DNAJC2 DnaJ homolog subfamily C member 2, Gallus gallus

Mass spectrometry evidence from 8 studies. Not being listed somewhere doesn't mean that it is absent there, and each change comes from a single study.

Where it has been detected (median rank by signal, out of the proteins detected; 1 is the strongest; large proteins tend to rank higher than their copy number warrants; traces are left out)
midbrain [no. 1200 of 5800 (1 study)]
DT40 cells [no. 1100 of 5100 (2 studies, 820 to 1400)]
bursa of Fabricius (Gallus gallus with Reticuloendotheliosis virus) [no. 1300 of 5600 (1 study)]
chondrogenic micromass culture [no. 1600 of 5900 (1 study)]
embryonic fibroblasts [no. 1400 of 2300 (1 study)]
brain [no. 2500 of 6300 (1 study)]
liver [no. 2600 of 5300 (1 study)]

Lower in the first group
day 6 vs day 1 of chondrogenic culture — chondrogenic micromass cultures from chicken embryonic limb bud chondroprogenitor cells — 1.7× (n=3)